# Ammonium transporter (amtB), Pseudomonas putida

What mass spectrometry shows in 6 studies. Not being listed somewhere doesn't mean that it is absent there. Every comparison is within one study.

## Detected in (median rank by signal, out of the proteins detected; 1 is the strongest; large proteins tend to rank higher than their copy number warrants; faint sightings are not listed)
cultured cells: #820 of 2000 (5 studies, 250 to 1000)

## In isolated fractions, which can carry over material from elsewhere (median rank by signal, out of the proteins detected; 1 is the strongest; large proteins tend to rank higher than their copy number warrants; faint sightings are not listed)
cultured cells, membranes: #210 of 2400 (1 study)

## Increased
Pseudomonas putida KT2440 wild-type cells carrying plasmid pTE518 | 2 g/L isoprenol vs glucose | 1.6× (n=2)

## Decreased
membrane-enriched fraction of cultured Pseudomonas putida BIRD-1 ΔaepXVW mutant cells | 2-aminoethylphosphonate as sole phosphorus source vs low phosphate | 38× (n=3)
Pseudomonas putida KT2440 cells | 50 uM PQQ vs DMSO, start-phase culture | 1.9× (n=4)

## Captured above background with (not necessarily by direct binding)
Pseudomonas putida KT2440 cells labeled in situ and enriched on streptavidin | PQQ2 probe vs native PQQ | quantified only in PQQ2 probe (n=4)